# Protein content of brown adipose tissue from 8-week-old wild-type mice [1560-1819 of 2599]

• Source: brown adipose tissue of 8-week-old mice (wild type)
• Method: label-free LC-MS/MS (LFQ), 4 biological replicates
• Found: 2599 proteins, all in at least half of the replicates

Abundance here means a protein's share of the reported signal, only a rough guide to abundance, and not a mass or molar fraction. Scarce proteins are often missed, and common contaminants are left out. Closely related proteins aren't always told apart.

| Gene name | Name | Abundance (ppm) | Detected in |
| --- | --- | --- | --- |
| Ostf1 | Osteoclast-stimulating factor 1 | 22 | 4/4 |
| Rtn2 | Reticulon-2 | 22 | 3/4 |
| Iba57 | Iron-sulfur cluster assembly factor IBA57, mitochondrial | 22 | 4/4 |
| Rpl30 | Large ribosomal subunit protein eL30 | 22 | 4/4 |
| Tmem120a | Transmembrane protein 120A | 22 | 4/4 |
| Sord | Sorbitol dehydrogenase | 22 | 4/4 |
| Lamp2 | Lysosome-associated membrane glycoprotein 2 | 22 | 4/4 |
| Ppp2r1b | Serine/threonine-protein phosphatase 2A 65 kDa regulatory subunit A beta isoform | 22 | 4/4 |
| Cr1l | Complement component receptor 1-like protein | 22 | 4/4 |
| Mapre1 | Microtubule-associated protein RP/EB family member 1 | 22 | 4/4 |
| Sf3b1 | Splicing factor 3B subunit 1 | 22 | 4/4 |
| Rala | Ras-related protein Ral-A | 22 | 4/4 |
| Tamm41 | Phosphatidate cytidylyltransferase, mitochondrial | 22 | 4/4 |
| Ighg3 | Ig gamma-3 chain C region | 22 | 3/4 |
| Adissp | Adipose-secreted signaling protein | 22 | 4/4 |
| Scarb2 | Lysosome membrane protein 2 | 22 | 4/4 |
| Hmbs | Porphobilinogen deaminase | 22 | 4/4 |
| Yme1l1 | ATP-dependent zinc metalloprotease YME1L1 | 22 | 4/4 |
| Hspa1a/Hspa1b | Heat shock 70 kDa protein 1A | 22 | 4/4 |
| Sae1 | SUMO-activating enzyme subunit 1 | 22 | 4/4 |
| Naga | Alpha-N-acetylgalactosaminidase | 22 | 4/4 |
| Plcd1 | 1-phosphatidylinositol 4,5-bisphosphate phosphodiesterase delta-1 | 22 | 4/4 |
| Cox15 | Heme A synthase COX15 | 22 | 4/4 |
| Pcyt1a | Choline-phosphate cytidylyltransferase A | 22 | 4/4 |
| Sirt5 | NAD-dependent protein deacylase sirtuin-5, mitochondrial | 22 | 4/4 |
| Lama5 | Laminin subunit alpha-5 | 22 | 4/4 |
| Cpq | Carboxypeptidase Q | 22 | 4/4 |
| Rpl35 | Large ribosomal subunit protein uL29 | 22 | 3/4 |
| Ywhah | 14-3-3 protein eta | 21 | 4/4 |
| Gk | Glycerol kinase | 21 | 4/4 |
| Mrpl47 | Large ribosomal subunit protein uL29m | 21 | 4/4 |
| Sod3 | Extracellular superoxide dismutase [Cu-Zn] | 21 | 4/4 |
| Rbbp7 | Histone-binding protein RBBP7 | 21 | 3/4 |
| Numa1 | Nuclear mitotic apparatus protein 1 | 21 | 4/4 |
| Mup2 | Major urinary protein 2 | 21 | 4/4 |
| Sypl1 | Synaptophysin-like protein 1 | 21 | 4/4 |
| Umps | Uridine 5'-monophosphate synthase | 21 | 4/4 |
| Mrpl3 | Large ribosomal subunit protein uL3m | 21 | 4/4 |
| Lgals3 | Galectin-3 | 21 | 4/4 |
| Cd81 | CD81 antigen | 21 | 4/4 |
| Chkb | Choline/ethanolamine kinase | 21 | 4/4 |
| Ube2d3/Ube2d2 | Ubiquitin-conjugating enzyme E2 D3 | 21 | 4/4 |
| Pafah1b2 | Platelet-activating factor acetylhydrolase IB subunit alpha2 | 21 | 4/4 |
| Xpnpep1 | Xaa-Pro aminopeptidase 1 | 21 | 4/4 |
| Acp1 | Low molecular weight phosphotyrosine protein phosphatase | 21 | 4/4 |
| Aprt | Adenine phosphoribosyltransferase | 21 | 4/4 |
| Trarg1 | Trafficking regulator of GLUT4 1 | 21 | 4/4 |
| Stat3 | Signal transducer and activator of transcription 3 | 21 | 4/4 |
| Abhd16a | Phosphatidylserine lipase ABHD16A | 21 | 4/4 |
| Stt3a | Dolichyl-diphosphooligosaccharide--protein glycosyltransferase subunit STT3A | 21 | 4/4 |
| Slc36a2 | Proton-coupled amino acid transporter 2 | 21 | 4/4 |
| Snx3 | Sorting nexin-3 | 21 | 4/4 |
| Rraga/Rragb | Ras-related GTP-binding protein A | 20 | 4/4 |
| Pecam1 | Platelet endothelial cell adhesion molecule | 20 | 4/4 |
| Nherf2 | Na(+)/H(+) exchange regulatory cofactor NHE-RF2 | 20 | 4/4 |
| Galk1 | Galactokinase | 20 | 4/4 |
| Rras2 | Ras-related protein R-Ras2 | 20 | 4/4 |
| Fnta | Protein farnesyltransferase/geranylgeranyltransferase type-1 subunit alpha | 20 | 4/4 |
| Psmb8 | Proteasome subunit beta type-8 | 20 | 4/4 |
| Mrps24 | Small ribosomal subunit protein uS3m | 20 | 4/4 |
| Gpld1 | Phosphatidylinositol-glycan-specific phospholipase D | 20 | 4/4 |
| U2af2 | Splicing factor U2AF 65 kDa subunit | 20 | 4/4 |
| Dcps | m7GpppX diphosphatase | 20 | 4/4 |
| Ndufaf5 | Arginine-hydroxylase NDUFAF5, mitochondrial | 20 | 4/4 |
| Eif2a | Eukaryotic translation initiation factor 2A | 20 | 4/4 |
| Cds2 | Phosphatidate cytidylyltransferase 2 | 20 | 3/4 |
| Tomm40l | Mitochondrial import receptor subunit TOM40B | 20 | 4/4 |
| Acot7 | Cytosolic acyl coenzyme A thioester hydrolase | 20 | 4/4 |
| Tmed2 | Transmembrane emp24 domain-containing protein 2 | 20 | 4/4 |
| Pts | 6-pyruvoyl tetrahydrobiopterin synthase | 20 | 4/4 |
| Lypla2 | Acyl-protein thioesterase 2 | 20 | 4/4 |
| Mylk | Myosin light chain kinase, smooth muscle | 20 | 4/4 |
| Arl6ip5 | PRA1 family protein 3 | 20 | 4/4 |
| Ppm1f | Protein phosphatase 1F | 20 | 4/4 |
| Snrnp70 | U1 small nuclear ribonucleoprotein 70 kDa | 20 | 4/4 |
| Ncln | BOS complex subunit NCLN | 20 | 4/4 |
| Naa15 | N-alpha-acetyltransferase 15, NatA auxiliary subunit | 20 | 4/4 |
| Fkbp3 | Peptidyl-prolyl cis-trans isomerase FKBP3 | 20 | 4/4 |
| Rpl38 | Large ribosomal subunit protein eL38 | 20 | 4/4 |
| Surf1 | Surfeit locus protein 1 | 20 | 4/4 |
| Cad | Multifunctional protein CAD | 20 | 4/4 |
| Ank2 | Ankyrin-2 | 19 | 4/4 |
| Metap2 | Methionine aminopeptidase 2 | 19 | 4/4 |
| Cox20 | Cytochrome c oxidase assembly protein COX20, mitochondrial | 19 | 4/4 |
| Kank2 | KN motif and ankyrin repeat domain-containing protein 2 | 19 | 4/4 |
| Dad1 | Dolichyl-diphosphooligosaccharide--protein glycosyltransferase subunit DAD1 | 19 | 3/4 |
| Map2k2 | Dual specificity mitogen-activated protein kinase kinase 2 | 19 | 4/4 |
| Gnpat | Dihydroxyacetone phosphate acyltransferase | 19 | 4/4 |
| Tubb3 | Tubulin beta-3 chain | 19 | 4/4 |
| Caprin1 | Caprin-1 | 19 | 4/4 |
| Apobec2 | C->U-editing enzyme APOBEC-2 | 19 | 4/4 |
| Dync1i2 | Cytoplasmic dynein 1 intermediate chain 2 | 19 | 4/4 |
| Hnrnpul1 | Heterogeneous nuclear ribonucleoprotein U-like protein 1 | 19 | 4/4 |
| Pdcd6 | Programmed cell death protein 6 | 19 | 4/4 |
| Sri | Sorcin | 19 | 4/4 |
| Crls1 | Cardiolipin synthase (CMP-forming) | 19 | 4/4 |
| Scrn3 | Secernin-3 | 19 | 4/4 |
| Guf1 | Translation factor Guf1, mitochondrial | 19 | 4/4 |
| Rdh14 | Retinol dehydrogenase 14 | 19 | 4/4 |
| Ube2m | NEDD8-conjugating enzyme Ubc12 | 19 | 4/4 |
| Nudt8 | Mitochondrial coenzyme A diphosphatase NUDT8 | 19 | 4/4 |
| Tpd52l2 | Tumor protein D54 | 19 | 3/4 |
| Fxr1 | RNA-binding protein FXR1 | 19 | 4/4 |
| Serpind1 | Heparin cofactor 2 | 19 | 4/4 |
| Mrps25 | Small ribosomal subunit protein mS25 | 19 | 4/4 |
| Coq4 | Ubiquinone biosynthesis protein COQ4 homolog, mitochondrial | 19 | 4/4 |
| Thop1 | Thimet oligopeptidase | 19 | 4/4 |
| Parp1 | Poly [ADP-ribose] polymerase 1 | 19 | 4/4 |
| Ampd3 | AMP deaminase 3 | 19 | 4/4 |
| Flot2 | Flotillin-2 | 19 | 4/4 |
| Txn2 | Thioredoxin, mitochondrial | 19 | 4/4 |
| Scrn2 | Secernin-2 | 19 | 4/4 |
| Cops5 | COP9 signalosome complex subunit 5 | 19 | 4/4 |
| Ppp2r5d | Serine/threonine-protein phosphatase 2A 56 kDa regulatory subunit | 19 | 4/4 |
| Mat2b | Methionine adenosyltransferase 2 subunit beta | 19 | 4/4 |
| Pfas | Phosphoribosylformylglycinamidine synthase | 19 | 4/4 |
| Dpt | Dermatopontin | 18 | 3/4 |
| Arhgdib | Rho GDP-dissociation inhibitor 2 | 18 | 4/4 |
| Rasip1 | Ras-interacting protein 1 | 18 | 4/4 |
| Arl1 | ADP-ribosylation factor-like protein 1 | 18 | 4/4 |
| Ptges3 | Prostaglandin E synthase 3 | 18 | 4/4 |
| Hp | Haptoglobin | 18 | 4/4 |
| Tmed7 | Transmembrane emp24 domain-containing protein 7 | 18 | 4/4 |
| Selenoo | Protein adenylyltransferase SelO, mitochondrial | 18 | 4/4 |
| Faf2 | FAS-associated factor 2 | 18 | 4/4 |
| Ampd1 | AMP deaminase 1 | 18 | 3/4 |
| Cpb2 | Carboxypeptidase B2 | 18 | 4/4 |
| Phyh | Phytanoyl-CoA dioxygenase, peroxisomal | 18 | 4/4 |
| Trappc8 | Trafficking protein particle complex 8 | 18 | 4/4 |
| Maip1 | m-AAA protease-interacting protein 1, mitochondrial | 18 | 4/4 |
| Gmfb | Glia maturation factor beta | 18 | 3/4 |
| Top2b | DNA topoisomerase 2-beta | 18 | 4/4 |
| Prkaa1 | 5'-AMP-activated protein kinase catalytic subunit alpha-1 | 18 | 4/4 |
| Slirp | SRA stem-loop-interacting RNA-binding protein, mitochondrial | 18 | 4/4 |
| Cfi | Complement factor I | 18 | 4/4 |
| Rpia | Ribose-5-phosphate isomerase | 18 | 4/4 |
| Abhd15 | Protein ABHD15 | 18 | 3/4 |
| Bst2 | Bone marrow stromal antigen 2 | 18 | 4/4 |
| Bag6 | Large proline-rich protein BAG6 | 18 | 4/4 |
| Cul1 | Cullin-1 | 18 | 4/4 |
| Skic8 | Superkiller complex protein 8 | 18 | 4/4 |
| Myoz1 | Myozenin-1 | 18 | 4/4 |
| Entpd5 | Ectonucleoside triphosphate diphosphohydrolase 5 | 18 | 4/4 |
| Fbp2 | Fructose-1,6-bisphosphatase isozyme 2 | 18 | 3/4 |
| Tmem70 | Transmembrane protein 70, mitochondrial | 18 | 3/4 |
| Rtn1 | Reticulon-1 | 18 | 4/4 |
| Isg15 | Ubiquitin-like protein ISG15 | 18 | 4/4 |
| Pakap | PALM2-AKAP2 fusion protein | 18 | 4/4 |
| Serpina3n | Serine protease inhibitor A3N | 18 | 4/4 |
| Rfk | Riboflavin kinase | 18 | 3/4 |
| Hnrnpr | Heterogeneous nuclear ribonucleoprotein Q | 18 | 4/4 |
| Myg1 | MYG1 exonuclease | 17 | 4/4 |
| Grsf1 | G-rich sequence factor 1 | 17 | 3/4 |
| Vps35l | VPS35 endosomal protein-sorting factor-like | 17 | 3/4 |
| H2-Q10 | H-2 class I histocompatibility antigen, Q10 alpha chain | 17 | 4/4 |
| Twf1 | Twinfilin-1 | 17 | 4/4 |
| Pam16 | Mitochondrial import inner membrane translocase subunit TIM16 | 17 | 3/4 |
| Emc8 | ER membrane protein complex subunit 8 | 17 | 4/4 |
| Lyn | Tyrosine-protein kinase Lyn | 17 | 4/4 |
| Sec24b | SEC24 homolog B, COPII coat complex component | 17 | 4/4 |
| Ipo9 | Importin-9 | 17 | 4/4 |
| Ero1a | ERO1-like protein alpha | 17 | 4/4 |
| Eea1 | Early endosome antigen 1 | 17 | 4/4 |
| Nras/Hras | GTPase NRas | 17 | 4/4 |
| Mrpl49 | Large ribosomal subunit protein mL49 | 17 | 4/4 |
| Septin8 | Septin-8 | 17 | 4/4 |
| Cops7a | COP9 signalosome complex subunit 7a | 17 | 4/4 |
| Mrps6 | Small ribosomal subunit protein bS6m | 17 | 4/4 |
| Tfg | TFG protein | 17 | 4/4 |
| Marchf5 | E3 ubiquitin-protein ligase MARCHF5 | 17 | 3/4 |
| Ebp | 3-beta-hydroxysteroid-Delta(8),Delta(7)-isomerase | 17 | 4/4 |
| Plin3 | Perilipin-3 | 17 | 4/4 |
| Cbr3 | Carbonyl reductase [NADPH] 3 | 17 | 4/4 |
| Ubxn1 | UBX domain-containing protein 1 | 17 | 4/4 |
| Chpt1 | Cholinephosphotransferase 1 | 17 | 3/4 |
| Sdsl | Serine dehydratase-like | 17 | 3/4 |
| Gadd45gip1 | Large ribosomal subunit protein mL64 | 17 | 4/4 |
| Ahcyl2 | Putative adenosylhomocysteinase 3 | 17 | 4/4 |
| Ranbp1 | Ran-specific GTPase-activating protein | 17 | 4/4 |
| Cd47 | Leukocyte surface antigen CD47 | 17 | 2/4 |
| Hacd2 | Very-long-chain (3R)-3-hydroxyacyl-CoA dehydratase 2 | 17 | 4/4 |
| Ttll12 | Tubulin--tyrosine ligase-like protein 12 | 17 | 4/4 |
| Rbmxl1 | RNA binding motif protein, X-linked-like-1 | 17 | 3/4 |
| Arf6 | ADP-ribosylation factor 6 | 17 | 4/4 |
| Timm17b | Mitochondrial import inner membrane translocase subunit Tim17-B | 17 | 4/4 |
| Ctsf | Cathepsin F | 17 | 4/4 |
| Sardh | Sarcosine dehydrogenase, mitochondrial | 17 | 3/4 |
| Emc3 | ER membrane protein complex subunit 3 | 17 | 4/4 |
| Pfkfb1 | 6-phosphofructo-2-kinase/fructose-2,6-bisphosphatase 1 | 17 | 4/4 |
| Mcur1 | Mitochondrial calcium uniporter regulator 1 | 17 | 4/4 |
| Nipsnap3b | Protein NipSnap homolog 3B | 17 | 4/4 |
| Mme | Neprilysin | 16 | 4/4 |
| Ranbp2 | E3 SUMO-protein ligase RanBP2 | 16 | 4/4 |
| Snx9 | Sorting nexin-9 | 16 | 4/4 |
| Pter | N-acetyltaurine hydrolase | 16 | 4/4 |
| Tm9sf3 | Transmembrane 9 superfamily member 3 | 16 | 4/4 |
| Eif6 | Eukaryotic translation initiation factor 6 | 16 | 4/4 |
| Pdpr | Pyruvate dehydrogenase phosphatase regulatory subunit, mitochondrial | 16 | 4/4 |
| Cbx3 | Chromobox protein homolog 3 | 16 | 4/4 |
| Bnip3 | BCL2/adenovirus E1B 19 kDa protein-interacting protein 3 | 16 | 4/4 |
| Nup155 | Nuclear pore complex protein Nup155 | 16 | 4/4 |
| Arpc1a | Actin-related protein 2/3 complex subunit 1A | 16 | 4/4 |
| Ndufaf2 | NADH dehydrogenase [ubiquinone] 1 alpha subcomplex assembly factor 2 | 16 | 4/4 |
| Copg2 | Coatomer subunit gamma-2 | 16 | 4/4 |
| Sh3kbp1 | SH3 domain-containing kinase-binding protein 1 | 16 | 4/4 |
| Nup205 | Nucleoporin 205 | 16 | 4/4 |
| Qrsl1 | Glutamyl-tRNA(Gln) amidotransferase subunit A, mitochondrial | 16 | 4/4 |
| Rps28 | Small ribosomal subunit protein eS28 | 16 | 3/4 |
| Pigs | GPI-anchor transamidase component PIGS | 16 | 4/4 |
| Cd300lg | CMRF35-like molecule 9 | 16 | 4/4 |
| Mrpl2 | Large ribosomal subunit protein uL2m | 16 | 4/4 |
| Lman2l | VIP36-like protein | 16 | 4/4 |
| Abcf1 | ATP-binding cassette sub-family F member 1 | 16 | 4/4 |
| Aars2 | Alanine--tRNA ligase, mitochondrial | 16 | 4/4 |
| Tiprl | TIP41-like protein | 16 | 4/4 |
| Fus | RNA-binding protein FUS | 16 | 4/4 |
| Lipa | Lysosomal acid lipase/cholesteryl ester hydrolase | 16 | 4/4 |
| Ablim1 | Actin-binding LIM protein 1 | 16 | 4/4 |
| Chp1 | Calcineurin B homologous protein 1 | 16 | 4/4 |
| Scpep1 | Retinoid-inducible serine carboxypeptidase | 15 | 4/4 |
| S100a11 | Protein S100-A11 | 15 | 4/4 |
| Igkv8-27 | Immunoglobulin kappa chain variable 8-27 | 15 | 4/4 |
| Ciapin1 | Anamorsin | 15 | 4/4 |
| Psap | Prosaposin | 15 | 3/4 |
| Rab3d | Ras-related protein Rab-3D | 15 | 4/4 |
| Top1 | DNA topoisomerase 1 | 15 | 4/4 |
| Timm13 | Mitochondrial import inner membrane translocase subunit Tim13 | 15 | 3/4 |
| Dazap1 | DAZ-associated protein 1 | 15 | 4/4 |
| Lrpap1 | Alpha-2-macroglobulin receptor-associated protein | 15 | 4/4 |
| Sh3bgrl | Adapter Sh3bgrl | 15 | 4/4 |
| Slc30a9 | Proton-coupled zinc antiporter SLC30A9, mitochondrial | 15 | 4/4 |
| Lyplal1 | Lysophospholipase-like protein 1 | 15 | 4/4 |
| Srsf6 | Serine/arginine-rich splicing factor 6 | 15 | 4/4 |
| Tmem109 | Voltage-gated monoatomic cation channel TMEM109 | 15 | 2/4 |
| Xpo7 | Exportin-7 | 15 | 4/4 |
| Pitpna | Phosphatidylinositol transfer protein alpha isoform | 15 | 4/4 |
| Epb42 | Protein 4.2 | 15 | 4/4 |
| Nos3 | Nitric oxide synthase 3 | 15 | 2/4 |
| Sort1 | Sortilin | 15 | 4/4 |
| Lasp1 | LIM and SH3 domain protein 1 | 15 | 4/4 |
| Mrpl14 | Large ribosomal subunit protein uL14m | 15 | 4/4 |
| Tnpo1 | Transportin-1 | 15 | 4/4 |
| Hccs | Holocytochrome c-type synthase | 15 | 4/4 |
| Eml2 | Echinoderm microtubule-associated protein-like 2 | 15 | 4/4 |
| Twf2 | Twinfilin-2 | 15 | 4/4 |
| Slc25a46 | Mitochondrial outer membrane protein SLC25A46 | 15 | 4/4 |
| Fkbp8 | Peptidyl-prolyl cis-trans isomerase FKBP8 | 15 | 4/4 |
| Chordc1 | Cysteine and histidine-rich domain-containing protein 1 | 15 | 4/4 |
| Hcfc1 | Host cell factor 1 | 15 | 4/4 |
| Gnai3 | Guanine nucleotide-binding protein G(i) subunit alpha-3 | 15 | 3/4 |
| Atp2b1/Atp2b2 | Plasma membrane calcium-transporting ATPase 1 | 15 | 4/4 |
| Ndufaf3 | NADH dehydrogenase [ubiquinone] 1 alpha subcomplex assembly factor 3 | 15 | 4/4 |
| Nans | N-acetylneuraminate-9-phosphate synthase | 15 | 4/4 |
| Trappc4 | Trafficking protein particle complex subunit 4 | 15 | 4/4 |
| Vamp3 | Vesicle-associated membrane protein 3 | 15 | 4/4 |
| Fn3krp | Ketosamine-3-kinase | 15 | 4/4 |
| Aimp2 | Aminoacyl tRNA synthase complex-interacting multifunctional protein 2 | 15 | 4/4 |
| Rab35 | Ras-related protein Rab-35 | 15 | 4/4 |
| Agrn | Agrin | 15 | 4/4 |
| Itih3 | Inter-alpha-trypsin inhibitor heavy chain H3 | 15 | 4/4 |